Tc00.1047053510073.50, Elongation factor 1-gamma (EF-1-gamma), putative in Trypanosoma cruzi

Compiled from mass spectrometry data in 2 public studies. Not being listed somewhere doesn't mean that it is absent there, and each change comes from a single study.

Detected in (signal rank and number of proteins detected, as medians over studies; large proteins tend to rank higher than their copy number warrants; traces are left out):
amastigotes; no. 2000 of 4700 (1 study)
cultured cells (Trypanosoma cruzi with Rattus norvegicus); no. 1700 of 3100 (1 study)
trypomastigotes; no. 2100 of 3400 (1 study)
cultured cells; no. 2000 of 3200 (1 study)
epimastigotes; no. 4200 of 7500 (1 study)

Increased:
metacyclic trypomastigotes vs epimastigotes — Trypanosoma cruzi Sylvio X10 metacyclic trypomastigotes purified from culture vs Trypanosoma cruzi Sylvio X10 epimastigotes from axenic culture — 3× (n=4)
amastigotes vs epimastigotes — Trypanosoma cruzi Sylvio X10 amastigotes purified from infected H9-C2 cardiomyocyte cultures vs Trypanosoma cruzi Sylvio X10 epimastigotes from axenic culture — 4.4× (n=4)
cell-derived trypomastigotes vs epimastigotes — Trypanosoma cruzi Sylvio X10 cell culture-derived trypomastigotes from infected H9-C2 cardiomyocyte cultures vs Trypanosoma cruzi Sylvio X10 epimastigotes from axenic culture — 2× (n=4)